IFIT5 Interferon-induced protein with tetratricopeptide repeats 5, Homo sapiens (entries 1 to 297 of 595)

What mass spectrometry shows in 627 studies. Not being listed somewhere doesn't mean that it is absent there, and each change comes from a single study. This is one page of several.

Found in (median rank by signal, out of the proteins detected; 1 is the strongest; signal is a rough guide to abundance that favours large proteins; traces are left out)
• PL-21 cells	#410 of 5700 (1 study)
• cholangiocytes	#770 of 7500 (1 study)
• LM2 cells	#1100 of 7400 (1 study)
• umbilical vein endothelial cells	#1100 of 5900 (2 studies, 690 to 1500)
• bone marrow plasma cells	#1100 of 5900 (1 study)
• fibroblasts (Homo sapiens with human cytomegalovirus)	#1200 of 6600 (1 study)
• KG-1a cells	#1200 of 6000 (1 study)
• pericytes	#1300 of 6500 (1 study)
• HFFF2 cells (Homo sapiens with Human betaherpesvirus 5)	#1400 of 6800 (1 study)
• RD cells (Homo sapiens with Enterovirus A71)	#890 of 2600 (1 study)
• RS4;11 cells	#1300 of 5800 (1 study)
• cancer-associated fibroblasts	#1500 of 6700 (2 studies)
• MDA-MB-231-LM2 cells	#1400 of 5600 (1 study)
• synovial membrane	#1600 of 7000 (1 study)
• MCF7-TR cells	#1100 of 3100 (1 study)
• CHME3 cells	#1200 of 3800 (1 study)
• BT40 cells	#1300 of 4600 (1 study)
• brown adipocytes	#1100 of 3100 (1 study)
• KG-1 cells	#1600 of 6000 (1 study)
• mesangial cells	#1700 of 6800 (1 study)
• pericytes (Homo sapiens with Severe acute respiratory syndrome coronavirus 2)	#1700 of 6500 (1 study)
• pericytes (Homo sapiens with Human immunodeficiency virus 1 with Severe acute respiratory syndrome coronavirus 2)	#1700 of 6500 (1 study)
• blood serum	#760 of 1300 (1 study)
• PSN1 cells	#2000 of 8900 (1 study)
• NB4 cells	#1300 of 3800 (1 study)
• cultured adipocytes	#1600 of 6000 (1 study)
• CHP-212 cells	#930 of 1900 (1 study)
• HFFF-TERT fibroblasts	#1800 of 6900 (2 studies, 1400 to 2200)
• SaOS-2 cells	#1800 of 7000 (1 study)
• head and neck squamous cell carcinoma tumor	#2100 of 9200 (1 study)
• mammary epithelial and breast cancer cell lines	#1400 of 4300 (1 study)
• cultured breast cell line	#1900 of 6900 (1 study)
• MAST109 cells	#2100 of 8700 (1 study)
• HFF-1 cells (Homo sapiens with Human betaherpesvirus 5)	#1600 of 5100 (1 study)
• HFFF2 cells	#1900 of 6700 (1 study)
• DKFZ-BT40 cells	#1700 of 5600 (1 study)
• ACHN cells	#1300 of 3400 (1 study)
• Mast97 cells	#2200 of 8700 (1 study)
• SW1990 cells	#1900 of 7000 (1 study)
• HFFF-TERT fibroblasts (Homo sapiens with Vaccinia virus)	#2000 of 6900 (2 studies, 1700 to 2400)
• lymphoblastoid cells	#1500 of 3600 (2 studies, 1300 to 1600)
• T24 cells	#2200 of 7700 (2 studies, 850 to 3500)
• SCaBER cells	#1800 of 5400 (1 study)
• OECM-1 cells	#2000 of 6700 (1 study)
• B cells	#1700 of 4900 (2 studies, 1700 to 1800)
• dental pulp stem cells	#1600 of 4400 (1 study)
• paraganglioma	#1500 of 3500 (1 study)
• SK-N-BE(2) cells (Homo sapiens with Human alphaherpesvirus 3)	#1900 of 5600 (1 study)
• meibomian gland carcinoma cells	#1500 of 3800 (1 study)
• SK-HEP-1 cells	#1500 of 3600 (1 study)
• blood	#1500 of 3400 (1 study)
• renal proximal tubular epithelial cells (Homo sapiens with BK polyomavirus)	#2200 of 7500 (1 study)
• ML-2 cells	#2000 of 5800 (1 study)
• differentiated neural progenitor cells	#2000 of 5900 (1 study)
• renal proximal tubular epithelial cells	#2300 of 7500 (1 study)
• HFFF-TERT fibroblasts (Homo sapiens with Human betaherpesvirus 5)	#2200 of 7000 (2 studies, 2100 to 2300)
• HT-1080 cells	#2400 of 8200 (3 studies, 2300 to 2600)
• KCNR cells	#2500 of 8700 (1 study)
• dermal fibroblasts	#2000 of 5700 (8 studies, middle half 1400 to 2700)
• Ewing sarcoma xenograft tumors (Homo sapiens with Mus musculus)	#2000 of 5600 (1 study)
• N/TERT keratinocytes	#1800 of 4700 (1 study)
• double-positive cells	#2000 of 5800 (1 study)
• tear fluid	#1500 of 3200 (2 studies, 1500 to 1600)
• HFFF-TERT fibroblasts (Homo sapiens with human cytomegalovirus)	#2100 of 5800 (1 study)
• RKO cells	#2300 of 7000 (5 studies, 1900 to 3600)
• pancreatic β-like cell spheroids	#1300 of 2400 (1 study)
• Flp-In T-REx 293 cells	#2500 of 8300 (1 study)
• tumor pericytes	#2100 of 5600 (1 study)
• iPSC-derived astrocytes (Homo sapiens with JC polyomavirus)	#2400 of 7600 (1 study)
• cancer cell lines	#2300 of 6900 (2 studies)
• WI-38 cells	#1400 of 2500 (1 study)
• hTERT RPE-1 cells	#2400 of 7100 (3 studies, 2200 to 2600)
• HPNE cells	#2000 of 4900 (1 study)
• SD-1 cells	#2200 of 5700 (1 study)
• skin organoid epidermis	#2400 of 7100 (1 study)
• luminal progenitor cells	#2200 of 5800 (1 study)
• BE(2)-C cells	#2500 of 7400 (1 study)
• A549 cells (Homo sapiens with Influenza B virus)	#2100 of 5300 (1 study)
• SU-DIPGXIII cells	#1500 of 2600 (1 study)
• iPSC-derived neural cells	#2600 of 8300 (1 study)
• BT-549 cells	#2400 of 7000 (3 studies, 1700 to 4600)
• esophagus	#1800 of 3800 (2 studies, 1000 to 2600)
• memory T cells	#2200 of 5500 (1 study)
• synovial fibroblasts	#2300 of 6000 (1 study)
• OKF6/TERT1 cells	#1900 of 4100 (1 study)
• skeletal muscle myotubes	#1700 of 3300 (1 study)
• iris	#1500 of 2800 (1 study)
• foreskin fibroblasts	#2100 of 4900 (2 studies, 1300 to 2900)
• naive T cells	#2200 of 5400 (1 study)
• bone marrow mesenchymal stromal cells	#2300 of 5800 (1 study)
• SK-N-BE(2) cells	#2400 of 6600 (2 studies, 2400 to 2500)
• skin fibroblasts	#1900 of 4300 (8 studies, middle half 1600 to 2400)
• olfactory bulb	#1700 of 3300 (1 study)
• U251 cells	#2500 of 6600 (2 studies, 2300 to 2600)
• glioma stem cells	#2800 of 8500 (2 studies, 2400 to 3200)
• CD8+ T cells	#1600 of 2900 (1 study)
• TIG-3 cells	#2500 of 6700 (1 study)
• U2OS cells	#2200 of 5400 (15 studies, middle half 1900 to 2700)
• A549 cells (Homo sapiens with Human adenovirus C serotype 5)	#2300 of 5600 (1 study)
• HaCaT cells	#2800 of 8400 (3 studies, 2500 to 3700)
• H226 cells	#1700 of 3100 (1 study)
• OCI-AML5 cells	#2300 of 5900 (1 study)
• low-grade serous ovarian carcinoma cell lines	#2300 of 5500 (1 study)
• H4 cells	#2200 of 5100 (1 study)
• LM3 cells	#2200 of 5300 (1 study)
• MCF10A cells	#2600 of 7300 (4 studies, 1700 to 5100)
• LGG275 astrocytoma cells	#2200 of 5300 (1 study)
• neurons	#2300 of 5800 (1 study)
• glioblastoma cells	#2900 of 8700 (2 studies, 2300 to 3400)
• mitral valve	#1700 of 3000 (1 study)
• T-ALL cells	#2700 of 7500 (1 study)
• carotid artery	#1500 of 2200 (1 study)
• pancreatic cancer cells	#2600 of 7000 (2 studies, 2400 to 2800)
• 1BR3-hTERT cells	#2700 of 7400 (1 study)
• brainstem	#2000 of 4000 (1 study)
• cartilage chondrocytes	#1800 of 3100 (1 study)
• A549 cells (Homo sapiens with Influenza A virus)	#2700 of 7100 (4 studies, 2200 to 4200)
• telencephalic organoids	#2500 of 5900 (1 study)
• Flp-In 293 cells	#2800 of 7700 (1 study)
• SGBS preadipocytes	#1600 of 2600 (1 study)
• exocrine pancreas	#2400 of 5800 (2 studies, 1200 to 3700)
• thyroid gland	#2000 of 4000 (1 study)
• A375 cells	#2500 of 6000 (11 studies, middle half 2100 to 3000)
• LS1034 cells	#2900 of 7900 (1 study)
• LPS141 cells	#2700 of 6600 (1 study)
• GP2d cells	#2600 of 6200 (1 study)
• peripheral blood mononuclear cells	#2600 of 6100 (4 studies, 2400 to 2600)
• placenta barrier model	#2700 of 7000 (1 study)
• MDA-MB-231 cells	#2500 of 5600 (24 studies, middle half 1700 to 2800)
• A2780 cells	#2800 of 7300 (3 studies, 1700 to 4000)
• MRC-5 cells (Homo sapiens with Simian adenovirus Y25 with Severe acute respiratory syndrome coronavirus 2)	#2500 of 5900 (1 study)
• THP-1 cells (Homo sapiens with Mycobacterium marinum)	#1800 of 3100 (1 study)
• skin	#2000 of 3800 (2 studies, 2000 to 2100)
• MRC-5 cells	#2500 of 5900 (1 study)
• MCF7 and T47D cells	#2800 of 7400 (1 study)
• iPSC-derived neuronal cells	#2900 of 7600 (1 study)
• osteoblasts	#2800 of 7100 (1 study)
• induced regulatory T cells	#2000 of 3500 (1 study)
• OV81.2 cells	#2800 of 7200 (1 study)
• ARPE-19 cells	#3000 of 8300 (1 study)
• NB1 cells	#3100 of 8300 (2 studies, 2400 to 3700)
• A549 cells (Homo sapiens with Simian adenovirus Y25 with Severe acute respiratory syndrome coronavirus 2)	#2700 of 6400 (1 study)
• fibroblasts (Homo sapiens with Murine respirovirus)	#2900 of 7300 (1 study)
• BJ-5ta cells	#2700 of 6400 (1 study)
• patient-derived glioblastoma cells	#2200 of 4100 (1 study)
• ME-1 cells	#2600 of 5800 (1 study)
• SEM cells	#3000 of 8100 (1 study)
• monocyte-derived macrophages	#2600 of 5700 (2 studies, 2400 to 2700)
• kidney tubular epithelial cells	#3300 of 9200 (1 study)
• hepatocytes	#2300 of 4700 (2 studies, 1400 to 3300)
• IMR-32 cells	#1900 of 3200 (1 study)
• lung	#2600 of 5800 (5 studies, 1700 to 3200)
• CD4+CCR6+ T cells	#2400 of 5000 (1 study)
• GSC456 glioblastoma stem cells	#2900 of 7000 (1 study)
• BLM cells	#3000 of 7700 (1 study)
• urothelial cells	#3000 of 7500 (1 study)
• NCI-H1975 cells	#3100 of 7900 (1 study)
• HMC3 cells	#3100 of 8200 (1 study)
• HFF-1 cells	#2400 of 4700 (4 studies, 1800 to 2800)
• cardiac endothelial cells	#3200 of 8400 (1 study)
• breast	#2800 of 6600 (2 studies, 2000 to 3600)
• diffuse intrinsic pontine glioma cells	#1800 of 2600 (1 study)
• Hs 766T cells	#1800 of 2700 (1 study)
• SK-N-SH cells (Homo sapiens with Japanese encephalitis virus)	#2000 of 3200 (1 study)
• ES-2 cells	#2400 of 4800 (1 study)
• aortic endothelial cells	#3200 of 8600 (1 study)
• KM12C cells	#2900 of 6800 (1 study)
• blood platelets	#2200 of 4100 (1 study)
• bladder cancer cell lines	#2400 of 4900 (1 study)
• DKFZ-BT66 cells	#2600 of 5700 (1 study)
• pancreatic tumor	#3200 of 8200 (2 studies, 3000 to 3400)
• A375R cells	#2600 of 5600 (1 study)
• DLD-1 cells	#3100 of 7800 (4 studies, 1800 to 3300)
• keratinocytes	#2300 of 4100 (2 studies, 1900 to 2700)
• urothelial cells (Homo sapiens with BK polyomavirus)	#3100 of 7500 (1 study)
• macrophages	#2200 of 3900 (1 study)
• GAMG cells	#3000 of 7000 (2 studies, 2100 to 3800)
• lentoid bodies	#3300 of 8700 (1 study)
• cerebral organoids	#3000 of 7200 (4 studies, 2900 to 3700)
• iPSC-derived neurons	#3100 of 7500 (4 studies, 2700 to 3300)
• A431 cells	#2800 of 6200 (2 studies, 2400 to 3200)
• liver endothelial cells	#3300 of 8400 (1 study)
• HEK293 cells	#3000 of 7100 (28 studies, middle half 2400 to 4000)
• femoral artery	#2200 of 3600 (1 study)
• lung tumor	#2900 of 6600 (3 studies, 2400 to 4500)
• astrocytes	#2700 of 5600 (1 study)
• medulloblastoma tumor	#3300 of 8300 (1 study)
• olfactory mucosa	#2100 of 3300 (1 study)
• heart left ventricle	#3000 of 6800 (2 studies, 2600 to 3400)
• pancreatic stellate cells	#2400 of 4200 (1 study)
• PC-3 cells	#3200 of 7500 (5 studies, 2000 to 4700)
• KM12L4a cells	#2800 of 5600 (1 study)
• trophectoderm stem cells	#2000 of 3000 (1 study)
• SH-SY5Y cells	#3300 of 8000 (10 studies, middle half 3100 to 3600)
• internal thoracic artery endothelial cells	#2000 of 3000 (1 study)
• bone marrow mesenchymal stem cells	#2800 of 5500 (2 studies, 2400 to 3100)
• brain	#2800 of 5700 (2 studies, 2800 to 2900)
• HPAC cells	#2900 of 6100 (1 study)
• mesenchymal stem cells	#3100 of 6900 (2 studies, 2900 to 3400)
• pancreatic islets	#3100 of 6900 (1 study)
• adipose-derived stem cells	#2100 of 3100 (1 study)
• kidney organoids	#2200 of 3500 (1 study)
• cerebellum	#2300 of 3800 (2 studies, 2100 to 2500)
• UM-UC-3 cells	#2700 of 5200 (1 study)
• HaCaT cells (Homo sapiens with Human alphaherpesvirus 1)	#2900 of 5800 (1 study)
• LX-2 cells	#3200 of 7300 (2 studies, 3100 to 3300)
• Tig120 fibroblasts	#2200 of 3500 (1 study)
• SET-2 cells	#2900 of 5900 (1 study)
• BxPC-3 cells	#2200 of 3400 (2 studies)
• KGN cells	#2600 of 4600 (2 studies, 2500 to 2700)
• fibroblasts	#3100 of 6800 (5 studies, 2900 to 4500)
• platelets	#2300 of 3500 (2 studies, 2200 to 2400)
• astrocytes (Homo sapiens with Severe acute respiratory syndrome coronavirus 2)	#2900 of 5600 (1 study)
• HEK293T cells	#3200 of 7000 (22 studies, middle half 2800 to 3600)
• SK-N-SH cells (Homo sapiens with West Nile virus)	#2200 of 3200 (1 study)
• midbrain organoids	#3000 of 6300 (1 study)
• SK-BR-3 cells	#2900 of 5600 (1 study)
• A673 cells	#3000 of 5900 (2 studies, 2500 to 3400)
• SNU-C5 cells (Homo sapiens with Escherichia coli)	#3700 of 9100 (1 study)
• NCI-H1568 cells	#3300 of 7200 (1 study)
• kidney endothelial cells	#3600 of 8500 (1 study)
• HCT-15 cells	#2800 of 5400 (1 study)
• T cells	#2800 of 5100 (3 studies, 2700 to 3000)
• kidney	#2900 of 5400 (2 studies, 2600 to 3200)
• D283 Med cells	#3800 of 9600 (1 study)
• coronary artery smooth muscle cells	#2400 of 3800 (1 study)
• SUM159PT cells	#3000 of 6000 (4 studies, 1700 to 3600)
• low-grade serous ovarian cancer cells	#2300 of 3400 (1 study)
• OCI-Ly1 cells	#3500 of 7900 (1 study)
• T-REx-293 cells	#3300 of 7100 (2 studies, 2900 to 3600)
• gingival fibroblasts (Homo sapiens with Human alphaherpesvirus 1)	#2800 of 5200 (1 study)
• CD34+ hematopoietic stem/progenitor cells	#3300 of 7000 (1 study)
• MelJuSo cells	#3200 of 6700 (1 study)
• breast tumor	#2500 of 4100 (3 studies, 1600 to 4100)
• MCF7 cells	#3300 of 7200 (9 studies, middle half 3100 to 4300)
• cortical organoids	#2700 of 4900 (4 studies, 1800 to 3200)
• MDA-MB-468 cells	#3200 of 6700 (3 studies, 2300 to 3900)
• HEK293 Flp-In cells	#3600 of 8400 (1 study)
• thoracic aorta	#3300 of 6800 (1 study)
• MIA PaCa-2 cells	#3100 of 6100 (7 studies, 2600 to 4600)
• articular chondrocytes	#3400 of 7200 (1 study)
• A549 cells	#3200 of 6500 (21 studies, middle half 2800 to 4000)
• giant cell tumor of bone cells	#3300 of 7000 (1 study)
• granulosa cells	#2900 of 5200 (2 studies, 2800 to 2900)
• NALM-6 cells	#3600 of 8100 (1 study)
• HT-29 cells	#3800 of 9100 (3 studies, 2800 to 4200)
• pancreatic neuroendocrine neoplasm	#3400 of 7000 (1 study)
• KM12SM cells	#3300 of 6700 (1 study)
• HCT116 cells	#3200 of 6500 (20 studies, middle half 2700 to 3700)
• K029A cells	#3300 of 6600 (1 study)
• RCC4 cells	#3200 of 6300 (1 study)
• limbal epithelial stem cells	#2600 of 4100 (1 study)
• testis	#3100 of 5700 (1 study)
• SNU-C5 cells	#3600 of 8000 (1 study)
• induced neurons	#3500 of 7600 (3 studies, 3500 to 4200)
• THP-1 cells	#2900 of 5300 (2 studies, 2800 to 3100)
• lung endothelial cells	#3700 of 8500 (1 study)
• MM.1S cells	#3500 of 7600 (2 studies, 3300 to 3800)
• bone marrow mesenchymal progenitor cells	#2400 of 3500 (1 study)
• Jurkat cells	#3400 of 6800 (11 studies, middle half 3100 to 4000)
• medulloblastoma	#3600 of 7700 (2 studies, 3300 to 3800)
• carotid atherosclerotic plaque	#2700 of 4400 (1 study)
• bone marrow stromal stem cells	#2500 of 3700 (1 study)
• CuFi-5 cells	#2500 of 3700 (1 study)
• QBI-293 cells	#3400 of 7000 (1 study)
• Calu-3 cells (Homo sapiens with Severe acute respiratory syndrome coronavirus 2)	#3500 of 7400 (4 studies, 2600 to 4300)
• liver sinusoidal endothelial cells	#3400 of 6800 (1 study)
• MEL202 R625G-DEG cells	#3600 of 7900 (1 study)
• Panc 10.05 cells	#3000 of 5500 (1 study)
• metastatic pancreatic ductal adenocarcinoma tumor	#3400 of 7000 (1 study)
• iPSC-derived midbrain dopaminergic neurons	#3400 of 6800 (2 studies, 3100 to 3700)
• vertebra bone marrow	#3100 of 5400 (1 study)
• brain organoids (Homo sapiens with Oropouche virus)	#3000 of 5200 (1 study)
• HEK293T cells (Homo sapiens with Severe acute respiratory syndrome coronavirus 2)	#3000 of 5200 (1 study)
• EGI-1 cells	#3200 of 5800 (1 study)
• blood outgrowth endothelial cells	#3800 of 8300 (1 study)
• iPSC-derived myoblasts	#3200 of 5700 (1 study)
• liver	#3000 of 5100 (5 studies, 2100 to 3700)
• ovarian tumor	#3600 of 7300 (3 studies, 2700 to 3900)
• Capan-2 cells	#2900 of 4900 (1 study)
• WM239A cells	#3500 of 7200 (1 study)
• left atrium	#3100 of 5300 (1 study)
• liver spheroids	#3300 of 5900 (1 study)
• Panc-1 cells	#3400 of 6600 (5 studies, 2100 to 4100)
• cardiac fibroblasts	#2700 of 3900 (1 study)
• parietal cortex	#2600 of 3700 (1 study)
• HUVEC	#3700 of 7500 (4 studies, 2700 to 4900)
• astrocytes (Homo sapiens with Human immunodeficiency virus 1 with Severe acute respiratory syndrome coronavirus 2)	#3200 of 5600 (1 study)
• LS180 cells	#4400 of 11000 (1 study)
• HAP1 cells	#3600 of 7100 (11 studies, middle half 2700 to 3700)
• AC16 cells	#3400 of 6500 (2 studies, 3400 to 3500)
• skull bone marrow	#2800 of 4300 (1 study)
• SCC13 cells	#2800 of 4400 (1 study)
• iPSC-derived astrocytes	#3500 of 6800 (4 studies, 2900 to 3600)
• liver metastasis	#3600 of 7000 (1 study)
• bronchial epithelial cells (Homo sapiens with Severe acute respiratory syndrome-related coronavirus)	#3200 of 5400 (1 study)
• NIH:OVCAR-3 cells	#3000 of 4900 (1 study)